Os05g0147500 Os05g0147500 protein in Oryza sativa [Q6ASR0]

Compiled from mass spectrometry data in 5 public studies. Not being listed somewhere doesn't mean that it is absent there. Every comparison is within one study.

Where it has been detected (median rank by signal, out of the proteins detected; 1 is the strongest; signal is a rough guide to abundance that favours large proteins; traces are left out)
- leaf [#680 of 6200 (3 studies, 640 to 1200)]
- seedling [#870 of 4200 (1 study)]
- shoot [#1400 of 4300 (1 study)]
- shoot (Oryza sativa with Rhizoctonia solani) [#1600 of 4300 (1 study)]